# Sus scrofa Regulatory solute carrier protein family 1 member 1 (RSC1A1)

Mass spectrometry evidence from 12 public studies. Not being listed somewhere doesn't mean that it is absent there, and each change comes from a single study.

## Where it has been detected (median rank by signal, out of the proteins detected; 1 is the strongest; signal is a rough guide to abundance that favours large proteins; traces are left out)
- kidney  no. 1100 of 3300 (1 study)
- endometrium  no. 1300 of 5100 (1 study)
- liver  no. 1200 of 3700 (2 studies, 1100 to 1300)
- lung  no. 1800 of 6100 (1 study)
- lung  no. 1600 of 4600 (1 study)
- heart left ventricle  no. 1500 of 3500 (1 study)
- pancreas  no. 2000 of 6000 (1 study)
- jejunum  no. 1700 of 3500 (1 study)
- distal colon  no. 1800 of 3200 (1 study)
- duodenum  no. 1900 of 3500 (1 study)
- stomach pylorus  no. 2100 of 3000 (1 study)
- cerebral cortex  no. 2600 of 4600 (1 study)
- anterior pituitary cells  no. 3800 of 6400 (1 study)

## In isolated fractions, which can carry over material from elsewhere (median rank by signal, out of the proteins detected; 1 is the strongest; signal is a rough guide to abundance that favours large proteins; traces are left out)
- liver, cytosol  no. 340 of 1300 (1 study)
- kidney, cytosol  no. 460 of 1600 (1 study)